**CYS4 Cystathionine beta-synthase in Candida albicans [Q59T95]**

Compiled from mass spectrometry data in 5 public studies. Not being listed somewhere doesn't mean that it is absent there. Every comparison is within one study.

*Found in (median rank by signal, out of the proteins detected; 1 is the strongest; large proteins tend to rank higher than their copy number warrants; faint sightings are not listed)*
* cultured cells: rank 240 of 3600 (3 studies, 220 to 310)
* bone marrow-derived macrophages (Mus musculus with Candida albicans): rank 1500 of 9300 (1 study)

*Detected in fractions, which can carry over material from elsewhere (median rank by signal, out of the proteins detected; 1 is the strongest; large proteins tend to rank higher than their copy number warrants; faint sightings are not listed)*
* cultured cells, mitochondria: rank 380 of 2000 (1 study)